== Homo sapiens SLC29A1 (Equilibrative nucleoside transporter 1) [Q99808] (entries 1 to 215 of 645) ==

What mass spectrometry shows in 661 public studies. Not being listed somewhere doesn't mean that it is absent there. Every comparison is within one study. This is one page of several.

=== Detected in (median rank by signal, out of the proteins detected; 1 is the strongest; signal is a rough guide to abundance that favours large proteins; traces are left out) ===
* blood  no. 110 of 3400 (1 study)
* infected red blood cells (Plasmodium falciparum with Homo sapiens)  no. 120 of 1900 (1 study)
* imBMEP-A cells  no. 570 of 3500 (1 study)
* ERα-CALUX cells  no. 670 of 4700 (1 study)
* MFM223 and MDA-MB-231 cells  no. 990 of 6900 (1 study)
* iPSC-derived cardiomyocyte differentiation culture  no. 790 of 4400 (1 study)
* red blood cells  no. 340 of 760 (5 studies, 280 to 390)
* ACH-3P cells  no. 620 of 2600 (1 study)
* temporal artery  no. 830 of 4200 (1 study)
* H460 cells  no. 890 of 4800 (2 studies, 510 to 1300)
* cerebral thrombus  no. 300 of 530 (1 study)
* reticulocytes  no. 460 of 1200 (1 study)
* meninges  no. 750 of 3100 (1 study)
* trophectoderm-like cells  no. 1300 of 8600 (1 study)
* OV231 cells  no. 1200 of 7200 (1 study)
* 1411H cells  no. 690 of 2100 (1 study)
* occipital artery  no. 1000 of 4200 (1 study)
* 1321N1 cells  no. 1700 of 11000 (1 study)
* pluripotent stem cells  no. 1200 of 5600 (1 study)
* induced pluripotent stem cells  no. 1400 of 7300 (17 studies, middle half 940 to 2100)
* cartilage  no. 410 of 620 (1 study)
* SK-MEL-28 cells  no. 1700 of 11000 (1 study)
* HMy2.C1R cells  no. 1500 of 7700 (1 study)
* SKM-1 cells  no. 1300 of 6000 (1 study)
* triple-negative breast cancer cells  no. 810 of 2300 (1 study)
* MOLM-13 cells  no. 1300 of 5800 (2 studies, 1000 to 1600)
* lung microvascular endothelial cells  no. 1200 of 4600 (1 study)
* articular chondrocytes  no. 1500 of 7200 (1 study)
* HPB-ALL cells  no. 1000 of 3200 (1 study)
* blood outgrowth endothelial cells  no. 1600 of 8300 (1 study)
* CuFi-5 cells  no. 1100 of 3700 (1 study)
* CD8+ T cells  no. 1000 of 2900 (1 study)
* intracellular in epithelial cells (Pseudomonas aeruginosa with Homo sapiens)  no. 1200 of 4200 (1 study)
* KG-1 cells  no. 1500 of 6000 (1 study)
* endothelial cells  no. 1300 of 4300 (1 study)
* Flp-In T-REx 293 cells  no. 1800 of 8300 (1 study)
* umbilical vein endothelial cells  no. 1500 of 5900 (3 studies, 990 to 4200)
* MUTZ-3 cells  no. 1300 of 4200 (1 study)
* bone marrow reticulocytes  no. 850 of 1700 (1 study)
* thrombus  no. 720 of 1200 (1 study)
* SUP-T1 cells  no. 1100 of 2700 (2 studies, 760 to 1400)
* HUVEC  no. 1700 of 6300 (6 studies, 1200 to 2400)
* H1299 cells  no. 1800 of 7500 (2 studies, 1200 to 2400)
* cardiac endothelial cells  no. 1900 of 8400 (1 study)
* brain endothelial cells  no. 2000 of 8500 (1 study)
* BE(2)-C cells  no. 1800 of 7400 (1 study)
* HAP1 cells  no. 1800 of 7100 (9 studies, middle half 1300 to 2900)
* OMM2.3 cells  no. 1200 of 3300 (1 study)
* SUM159PT cells  no. 1700 of 6400 (2 studies, 1700 to 1800)
* NCI-H2030 cells  no. 1600 of 5600 (2 studies, 910 to 2400)
* A375R cells  no. 1600 of 5600 (1 study)
* thoracic aorta  no. 1800 of 6800 (1 study)
* vertebra bone marrow  no. 1600 of 5400 (1 study)
* CD4+ CAR-T cells  no. 1600 of 5100 (1 study)
* DLD-1 cells  no. 1700 of 5600 (6 studies, 910 to 3200)
* lymphoma cell lines  no. 2200 of 9100 (1 study)
* HEL cells  no. 1700 of 5500 (1 study)
* HBEC3-KT cells  no. 1600 of 4600 (1 study)
* A549-ACE2 cells (Homo sapiens with Severe acute respiratory syndrome-related coronavirus)  no. 1800 of 5700 (1 study)
* RPE-1 cells  no. 1600 of 4600 (1 study)
* podocytes  no. 1300 of 2900 (1 study)
* EA.hy926 cells  no. 2100 of 7900 (2 studies, 1600 to 2600)
* cultured cancer cells  no. 2200 of 8300 (1 study)
* SW1463 cells  no. 2200 of 8600 (1 study)
* T-REx-293 cells  no. 2000 of 7100 (2 studies, 1200 to 2800)
* kidney endothelial cells  no. 2300 of 8500 (1 study)
* lung endothelial cells  no. 2300 of 8500 (1 study)
* HFE145 cells  no. 1200 of 2400 (1 study)
* endothelial colony forming cells  no. 2300 of 8300 (1 study)
* OE33 cells  no. 1800 of 5500 (1 study)
* PLB-985 cells  no. 1900 of 5900 (1 study)
* HaCaT cells  no. 2400 of 9000 (2 studies, 1500 to 3300)
* myotubes  no. 1700 of 4800 (1 study)
* Jurkat cells  no. 2000 of 6500 (13 studies, middle half 1800 to 2500)
* MCF10A cells  no. 2100 of 6800 (6 studies, 610 to 4000)
* HL-60 cells  no. 1900 of 5700 (3 studies, 1500 to 2000)
* iPS cells  no. 1600 of 3800 (4 studies, 1400 to 3000)
* LS180 cells  no. 2700 of 11000 (1 study)
* SD-1 cells  no. 2000 of 5700 (1 study)
* RD cells  no. 2300 of 7700 (2 studies, 1900 to 2700)
* GSC456 glioblastoma stem cells  no. 2200 of 7000 (1 study)
* U937 cells  no. 1900 of 5400 (4 studies, 1700 to 4300)
* ML-2 cells  no. 2000 of 5800 (1 study)
* CD8+ CAR-T cells  no. 2100 of 6400 (1 study)
* ChiPS4 cells  no. 1600 of 3900 (1 study)
* Kasumi-1 cells  no. 1900 of 5200 (2 studies, 1800 to 2000)
* adrenal medulla  no. 1300 of 2400 (1 study)
* liver endothelial cells  no. 2500 of 8400 (1 study)
* aortic endothelial cells  no. 2100 of 6100 (2 studies, 2000 to 2200)
* A549-ACE2 cells  no. 2100 of 6000 (2 studies, 1700 to 2500)
* OV81.2 cells  no. 2300 of 7200 (1 study)
* MIA PaCa-2 cells  no. 2100 of 6100 (9 studies, middle half 1900 to 2500)
* embryonic stem cells  no. 2500 of 8100 (4 studies, 1200 to 3200)
* ALL-SIL cells  no. 1600 of 3300 (1 study)
* MDA-MB-231 cells  no. 1800 of 4500 (25 studies, middle half 1300 to 2300)
* brain microvascular endothelial cells  no. 1900 of 4900 (5 studies, 1800 to 2500)
* liver sinusoidal endothelial cells  no. 2300 of 6800 (1 study)
* HT-29 cells  no. 2500 of 8300 (4 studies, 2300 to 3600)
* AC16 cells  no. 2200 of 6500 (2 studies, 2000 to 2500)
* A431 cells  no. 2200 of 6200 (4 studies, 1400 to 3700)
* T cells  no. 1800 of 4000 (5 studies, 99 to 2300)
* BeWo b30 cells  no. 1800 of 4000 (1 study)
* glioma stem cells  no. 2600 of 8500 (2 studies, 1100 to 4100)
* muscle-tendon tissue  no. 1500 of 3000 (1 study)
* hCMEC/D3 cells  no. 2100 of 5500 (2 studies, 1200 to 3000)
* MKN45 cells  no. 1400 of 2400 (1 study)
* HEK293 cells  no. 2400 of 6800 (30 studies, middle half 1600 to 3200)
* microglia  no. 2400 of 7200 (1 study)
* K562 cells  no. 2300 of 6200 (17 studies, middle half 2100 to 2600)
* KG-1a cells  no. 2200 of 6000 (1 study)
* UT-7 cells  no. 2200 of 5900 (1 study)
* lymphoblastoid cells  no. 1700 of 3600 (2 studies, 1500 to 2000)
* SeAx cells  no. 1700 of 3500 (1 study)
* A549-ACE2 cells (Homo sapiens with Severe acute respiratory syndrome coronavirus 2)  no. 2300 of 6000 (2 studies, 1900 to 2700)
* SW620 cells  no. 2400 of 6700 (2 studies, 1900 to 2800)
* A2780 cells  no. 2400 of 6300 (2 studies, 1800 to 2900)
* OCI-AML3 cells  no. 2000 of 4300 (3 studies, 1900 to 2700)
* LX-2 cells  no. 2500 of 7300 (2 studies, 1500 to 3500)
* bladder cancer cell lines  no. 2100 of 4900 (1 study)
* UM-UC-3 cells  no. 1900 of 4100 (2 studies, 1800 to 2100)
* HMEC-1 cells  no. 1700 of 3300 (1 study)
* iPSC-derived dopaminergic neurons  no. 2800 of 8800 (1 study)
* RS4;11 cells  no. 2300 of 5800 (1 study)
* skeletal muscle  no. 1900 of 4200 (3 studies, 1900 to 2000)
* U2OS cells  no. 2400 of 6500 (14 studies, middle half 1800 to 3300)
* NB4 cells  no. 2400 of 6000 (1 study)
* SEM cells  no. 2800 of 8100 (1 study)
* hematopoietic stem cells  no. 1800 of 3500 (1 study)
* MEG-01 cells  no. 2700 of 7300 (2 studies, 1700 to 3700)
* hESC-derived organoids  no. 2700 of 7200 (1 study)
* Ewing sarcoma cells  no. 2700 of 7300 (1 study)
* HCT116 cells  no. 2400 of 5900 (22 studies, middle half 1600 to 3100)
* EOL-1 cells  no. 2400 of 5900 (1 study)
* synovial membrane  no. 2700 of 7000 (1 study)
* A673 cells  no. 2600 of 6300 (1 study)
* internal thoracic artery endothelial cells  no. 1800 of 3000 (1 study)
* ME-1 cells  no. 2500 of 5800 (1 study)
* OCI-AML2 cells  no. 2400 of 5200 (2 studies, 1900 to 2900)
* mitral valve  no. 1800 of 3000 (1 study)
* hepatocyte spheroids  no. 1900 of 3200 (1 study)
* dermal lymphatic endothelial cells  no. 2200 of 4600 (1 study)
* 3D bone model  no. 1900 of 3300 (1 study)
* A549 cells (Homo sapiens with Influenza B virus)  no. 2400 of 5300 (1 study)
* CD4+ T cells  no. 2900 of 7700 (2 studies, 1400 to 4500)
* LS174T cells  no. 2600 of 6000 (1 study)
* RCC4 cells  no. 2700 of 6300 (1 study)
* myocardium  no. 2600 of 6000 (1 study)
* renal proximal tubular epithelial cells (Homo sapiens with BK polyomavirus)  no. 2900 of 7500 (1 study)
* HT-1080 cells  no. 2400 of 5000 (5 studies, 2200 to 3700)
* MM6 cells  no. 2600 of 5900 (1 study)
* MO3.13 cells  no. 1900 of 3200 (1 study)
* liver metastasis  no. 2900 of 7000 (1 study)
* ARPE-19 cells  no. 2800 of 6600 (2 studies, 2400 to 3100)
* P12-ICHIKAWA cells  no. 2000 of 3300 (1 study)
* pancreatic islets  no. 2900 of 6900 (1 study)
* OCI-AML5 cells  no. 2600 of 5900 (1 study)
* HEK293T cells  no. 2700 of 6000 (20 studies, middle half 2300 to 3200)
* U1 cells (Homo sapiens with Human immunodeficiency virus 1)  no. 2800 of 6400 (1 study)
* naive pluripotent stem cells  no. 2300 of 4300 (1 study)
* RKO cells  no. 2700 of 6100 (6 studies, 1100 to 4900)
* 293T cells  no. 3000 of 7600 (1 study)
* MV4-11 cells  no. 2800 of 6300 (6 studies, 1300 to 4300)
* CCRF-CEM cells  no. 2100 of 3600 (1 study)
* proximal tubular epithelial cells  no. 2800 of 6400 (1 study)
* soleus muscle  no. 2400 of 4700 (2 studies, 1800 to 3000)
* DU145 cells  no. 2800 of 6200 (2 studies, 2700 to 2800)
* THP-1 cells  no. 2700 of 6100 (8 studies, middle half 1900 to 3100)
* Merkel cell carcinoma xenograft tumor (Homo sapiens with Mus musculus)  no. 3600 of 11000 (1 study)
* coronary artery endothelial cells  no. 2400 of 4800 (1 study)
* Huh7 cells  no. 3000 of 7400 (9 studies, middle half 2900 to 3700)
* 1BR3-hTERT cells  no. 3100 of 7400 (1 study)
* ECRF24 cells  no. 2000 of 3300 (1 study)
* patient-derived tumoroids  no. 2900 of 6600 (1 study)
* MCF-7 cells  no. 2900 of 6600 (16 studies, middle half 2200 to 3600)
* KYSE-270 cells  no. 3300 of 8300 (1 study)
* monocyte-derived macrophages  no. 2600 of 5100 (2 studies, 1400 to 3700)
* NCI-H660 cells  no. 3500 of 9500 (1 study)
* 293T cells (Homo sapiens with Severe acute respiratory syndrome coronavirus 2)  no. 3100 of 7600 (1 study)
* giant cell tumor of bone cells  no. 3000 of 7000 (1 study)
* Huh7 cells (Homo sapiens with Severe acute respiratory syndrome coronavirus 2)  no. 3100 of 7600 (1 study)
* HepG2 cells  no. 3000 of 6700 (17 studies, middle half 2400 to 3600)
* RH36 cells  no. 2400 of 4300 (1 study)
* sonicate fluid  no. 1900 of 2700 (1 study)
* SK-N-BE(2) cells  no. 3200 of 7600 (1 study)
* MM1 cells  no. 2900 of 6400 (2 studies, 2700 to 3100)
* BLM cells  no. 3200 of 7700 (1 study)
* SaOS-2 cells  no. 3000 of 7000 (1 study)
* Burkitt lymphoma tumor  no. 2500 of 4900 (1 study)
* renal proximal tubular epithelial cells  no. 3200 of 7500 (1 study)
* PEER cells  no. 2100 of 3400 (1 study)
* head and neck squamous cell carcinoma tumor  no. 3500 of 9200 (1 study)
* breast  no. 3100 of 7300 (1 study)
* OVCAR-3 cells  no. 3400 of 8700 (2 studies, 3300 to 3600)
* 22Rv1 cells  no. 2800 of 6000 (5 studies, 1800 to 3400)
* Panc-1 cells  no. 3000 of 6600 (5 studies, 1200 to 4000)
* HCT-15 cells  no. 2800 of 5900 (2 studies, 2100 to 3600)
* placenta barrier model  no. 3100 of 7000 (1 study)
* PEO1 cells  no. 3000 of 6300 (1 study)
* colon submucosa/wall  no. 2000 of 3000 (1 study)
* interventricular septum  no. 2800 of 5400 (1 study)
* iPSC-derived microglia  no. 3000 of 6500 (3 studies, 720 to 4400)
* paraganglioma  no. 2200 of 3500 (1 study)
* OECM-1 cells  no. 3100 of 6700 (1 study)
* skin  no. 2800 of 5400 (1 study)
* KM12C cells  no. 3100 of 6800 (1 study)
* VCaP cells  no. 3000 of 6300 (2 studies, 2600 to 3400)
* A549 cells  no. 3200 of 7100 (20 studies, middle half 2100 to 4300)
* COR-L24 cells  no. 3500 of 8500 (1 study)
* T47D cells  no. 3100 of 6400 (2 studies, 2000 to 4100)
* induced hepatocytes  no. 2900 of 5900 (1 study)
* PNT1A cells  no. 2800 of 5300 (1 study)
* olfactory mucosa  no. 2200 of 3300 (1 study)
* WaGa cells (Homo sapiens with Merkel cell polyomavirus)  no. 2500 of 4200 (1 study)
* colorectal cancer organoids  no. 3100 of 6200 (1 study)
* HEL92.1.7 cells  no. 3000 of 5800 (1 study)